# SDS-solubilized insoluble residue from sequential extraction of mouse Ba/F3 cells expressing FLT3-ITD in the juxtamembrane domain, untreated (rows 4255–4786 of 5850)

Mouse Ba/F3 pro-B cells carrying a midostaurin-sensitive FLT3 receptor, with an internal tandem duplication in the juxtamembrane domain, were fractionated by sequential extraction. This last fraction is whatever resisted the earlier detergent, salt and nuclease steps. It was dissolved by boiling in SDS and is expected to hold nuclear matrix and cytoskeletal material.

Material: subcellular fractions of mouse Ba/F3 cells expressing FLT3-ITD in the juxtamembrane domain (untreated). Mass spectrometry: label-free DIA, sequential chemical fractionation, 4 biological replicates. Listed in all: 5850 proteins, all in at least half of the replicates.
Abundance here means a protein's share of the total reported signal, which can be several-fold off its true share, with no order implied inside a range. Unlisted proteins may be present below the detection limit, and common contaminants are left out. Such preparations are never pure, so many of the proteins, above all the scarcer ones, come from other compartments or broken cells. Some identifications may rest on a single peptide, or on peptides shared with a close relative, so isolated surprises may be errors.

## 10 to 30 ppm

1700021F05Rik
4933434E20Rik
Abca2
Abcf3
Abi1
Adam9
Akt2
Alpl
Ankrd13a
Apopt1
Arel1
Arl14ep
Ascc2
Atp6v1c1
Atxn2
Atxn7l2
B3galnt2
Bcl10
Bphl
Btf3l4
Cab39l
Cacna1e
Calcoco1
Carnmt1
Ccnt2
Ccp110
Ccsap
Cd2ap
Chmp5
Clp1
Cnot8
Cog6
Commd6
Cox7b
Crat
Crnn
Cryzl1
Dcaf8
Dcun1d5
Dda1
Ddi1
Dennd4c
Depdc7
Dera
Dhdds
Dnajb14
Dnajc14
Dpf3
Dph6
Dtx3l
Edem2
Eif2ak3
Elk3
Elmod2
Enpp4
Ergic2
Espl1
F13a1
Fam133b
Fam83h
Fbxl6
Fgl2
Fibp
Frmd8
Gapt
Gas2l3
Gcnt1
Gfm2
Gmnn
Gpam
Gpank1
Gtf2f1
Gtpbp8
Guf1
H2-DMb2
Heatr5b
Hectd1
Hook3
Hscb
Isyna1
Itch
Itga5
Itgae
Itgb7
Jtb
Kdm5c
Kdsr
Kif14
Kyat3
Lgals9
Lin54
Lrrfip1
Ltn1
Ltv1
Map3k7
Mcph1
Med13l
Med31
Med9
Mios
Mllt6
Mms22l
Mpg
Mrfap1
N4bp2l2
Nab1
Napsa
Nars2
Nbr1
Ncoa2
Ndufa3
Nme1
Nme3
Nme6
Nsun4
Nudt8
Nxn
Oas1a
Oxsm
Pabpc6
Pafah1b2
Parp14
Pcmt1
Pdcl
Pdzd11
Phpt1
Pias4
Pla2g16
Pmm2
Pms1
Polr3c
Polrmt
Pot1
Ppip5k2
Ppp1r18
Pprc1
Pptc7
Prkaa1
Psmb5
Qpctl
Rab22a
Rab4b
Rassf5
Rbbp8
Rbm47
Rere
Resf1
Rfxap
Rint1
Rptor
Rpusd3
Rpusd4
Rras
Rtn4ip1
Saal1
Scrib
Selenof
Senp6
Setdb2
Sil1
Sirt6
Skp2
Slc33a1
Slf2
Smim11a
Smim12
Snx27
Snx4
Sorbs1
Spta1
Stat6
Synj2bp
Tbc1d23
Tbp
Tet3
Thumpd1
Timm8b
Tmem164
Tmem263
Tmem68
Tnrc18
Tollip
Tonsl
Tor1aip2
Tor1b
Tpgs1
Tprn
Tradd
Trappc5
Trim32
Tysnd1
Ube2d2
Uqcc3
Urod
Usp47
Usp9x
Vwa8
Washc1
Washc4
Wrn
Ypel5
Zbtb7b
Zc3hav1l
Zcrb1
Zfat
Zfp217
Zfp871
Zkscan1
Zmat5
Znf496
Znf568
Znf598
Zranb3

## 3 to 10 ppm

Abhd15
Abl1
Acot11
Acp2
Adam15
Adgra3
Adprh
Ak6
Alad
Aldh4a1
Aldh6a1
Alg6
Ammecr1l
Ankrd46
Ap1g2
Arap3
Arg1
Arhgap31
Arhgef39
Arhgef40
Arl8a
Asb6
Ascc1
Atf7ip
Atp1a3
Atp2b1
Atp6v0a2
Atpif1
B3gnt7
Bdp1
Bub1b
Cars
Casc3
Ccdc124
Ccdc43
Ccdc50
Ccdc97
Ccnc
Ccnl1
Ccnl2
Ccny
Cd300lf
Cdk8
Cdkn1b
Cep350
Cep63
Chchd1
Chmp2b
Chpf2
Clec2d
Cntrl
Coa5
Cog3
Commd5
Coq9
Cox10
Cramp1
Creg1
Cript
Csnk1e
Csnk1g1
Cuedc1
Cuedc2
D17h6s53e
D930020B18Rik
Deaf1
Dennd2d
Dffa
Dgat1
Dgke
Dhx29
Dmac1
Dnajc25
Dnajc4
Dok1
Dtl
Dync1li2
Eif2b4
Elmo2
Emb
Enah
Erich1
Esco1
Faap100
Faim
Fam8a1
Fanca
Fastkd5
Fbxl20
Fbxo22
Fbxo6
Fdx1
Foxred1
Fto
Furin
Gemin2
Gfer
Gga1
Gga2
Glmn
Glt8d1
Gna13
Gnptg
Gpn1
Gpt2
Gria3
Gsta4
Gtpbp6
Habp2
Hagh
Hars2
Hibch
Hint2
Hmgcs1
Ibtk
Icam1
Il16
Ing2
Insr
Itgb4
Itgb6
Itm2c
Itpa
Jmjd6
Kat14
Kat2b
Kdm6b
Keap1
Kif16b
Kif18a
Kifc3
Krt19
Lancl1
Ldhb
Ldlr
Limd1
Lrp10
Lrrfip2
Lsm11
Lypla2
Maea
Malsu1
Map2k4
Map4k5
Mcoln3
Memo1
Mettl15
Mettl18
Mgme1
Mlycd
Mocs1
Mrpl33
Mrpl52
Mrps11
Mrps12
Msra
Msto1
Mt2
Mtbp
Mterf3
Mtnd2
Mto1
Naglu
Naif1
Ndel1
Nf1
Nfat5
Nfx1
Ngrn
Nisch
Nkiras2
Nmt2
Noct
Nrde2
Nt5c2
Nub1
Nubp1
Nutf2
Ofd1
Oga
Pak4
Papola
Pbx3
Pcif1
Pcyt1a
Pdcl3
Pdlim1
Pdpr
Peak1
Pecr
Pex12
Phf21a
Phldb1
Pigx
Pik3ap1
Pik3cd
Pip4k2b
Pitpna
Pkn2
Plbd2
Plcb2
Plcb3
Pmvk
Pon2
Pot1b
Ppfibp1
Ppp2r5e
Ppp4r3a
Proser1
Prpf39
Prrc1
Psen1
Ptpn18
Pwwp2a
Rab27b
Rabif
Rad51
Rad54l2
Ralgapa1
Rap1gds1
Rapgef6
Rasa1
Rbfa
Rbl1
Rcor3
Rex1bd
Rexo2
Rgl1
Rgn
Rgs18
Rheb
Rmnd5a
Rnf220
Rufy1
S100a14
Scamp3
Scarb2
Sema4d
Setdb1
Sh3glb1
Shcbp1
Ska3
Skiv2l
Slc25a42
Slc30a2
Slc38a10
Slc7a11
Slfn9
Smad2
Sp9
Spag7
Spryd7
Srd5a3
Srp54c
Ssr2
St3gal1
Stat5a
Stxbp3
Sypl1
Taf1c
Taf4b
Tagln3
Taok1
Tatdn2
Thap1
Tiprl
Tlk2
Tm2d2
Tmed1
Tmed3
Tmem131l
Tmlhe
Tom1
Tor4a
Tpd52
Tpp1
Trappc1
Trappc12
Trappc4
Trex1
Trove2
Tsc2
Tstd3
Twnk
Txndc11
Uap1l1
Ube3a
Ugdh
Upf2
Upp1
Uri1
Usp1
Usp34
Vezt
Vipas39
Vps13d
Vps33a
Vps33b
Vps41
Vps51
Vps53
Wdr37
Wdr90
Xpo7
Yaf2
Yif1a
Zdhhc5
Zfand1
Zfp362
Zfp41
Zfp53
Zfp64
Zfx
Zfyve1
Znf24
Znf608
Znf710
Zscan21
Zwint